Homo sapiens SLC22A9, Organic anion transporter 7

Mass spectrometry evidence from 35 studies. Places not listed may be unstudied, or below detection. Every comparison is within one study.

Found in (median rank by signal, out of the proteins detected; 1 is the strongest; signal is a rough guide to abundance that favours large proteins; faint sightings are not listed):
* amniotic fluid; rank 610 of 1700 (2 studies, 430 to 800)
* primary hepatocytes; rank 1800 of 5400 (2 studies, 1600 to 2000)
* semen; rank 1200 of 1800 (1 study)
* hepatocytes; rank 1800 of 3800 (6 studies, 1200 to 2400)
* liver; rank 2000 of 4900 (12 studies, middle half 1700 to 2500)
* Huh7 cells; rank 4300 of 8200 (5 studies, 3800 to 6300)
* Huh7 cells (Homo sapiens with SARS coronavirus); rank 4000 of 6500 (1 study)
* liver spheroids; rank 3800 of 5900 (1 study)
* MDA-MB-468 cells; rank 5200 of 11000 (1 study)
* metastatic pancreatic ductal adenocarcinoma tumor; rank 4400 of 7000 (1 study)

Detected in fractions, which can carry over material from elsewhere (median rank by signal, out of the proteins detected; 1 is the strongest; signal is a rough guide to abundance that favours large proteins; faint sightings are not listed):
* amniotic fluid, extracellular vesicles; rank 71 of 3400 (3 studies, 46 to 320)

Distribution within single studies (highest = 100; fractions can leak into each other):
* hepatocytes 100, Kupffer cells 3

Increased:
* 3D spheroids of primary human hepatocytes | serum-free substitute vs fetal bovine serum at seeding, 3 weeks culture | 1.6x (n=4)
* human Ff-I01 iPSCs differentiated into hepatocyte-like cells in 2D culture | day 13 of differentiation vs day 0 iPSCs | 3x (n=3)
* human Ff-I01 iPSCs differentiated into hepatocyte-like cells in 2D culture | day 17 of differentiation vs day 0 iPSCs | 110x (n=2)
* human Ff-I01 iPSCs differentiated into hepatocyte-like cells in 2D culture | day 21 of differentiation vs day 0 iPSCs | 150x (n=3)
* fresh-frozen tumour tissue from patients with liver or bile duct cancers | hepatocellular carcinoma vs intrahepatic cholangiocarcinoma on normal liver | 12x (n=6)

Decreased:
* extracellular vesicles isolated from human amniotic fluid | term vs second trimester gestation | 140x (n=6)
* human Huh7 hepatoma cells | MERS-CoV infection (24 h) vs mock | 1.4x (n=3)
* human Huh7 hepatoma cells | SARS-CoV infection (24 h) vs mock | 1.4x (n=3)
* human Huh7 hepatoma cells | SARS-CoV infection (48 h) vs mock | 1.5x (n=3)
* liver tissue from patients with hepatocellular carcinoma | hepatocellular carcinoma tumor vs adjacent non-tumor tissue | 2.3x (n=124)
* immune cell-depleted cell pellets (tumor, hepatocyte and stromal cells) from liver tissue of patients with hepatocellular carcinoma | hepatocellular carcinoma tumor vs adjacent non-tumorous liver | 2.4x (n=29)

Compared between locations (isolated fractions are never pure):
* Homo sapiens | hepatic stellate cells vs hepatocytes | quantified only in Hepatocytes (n=3)
* Homo sapiens | liver sinusoidal endothelial cells vs hepatocytes | quantified only in Hepatocytes (n=3)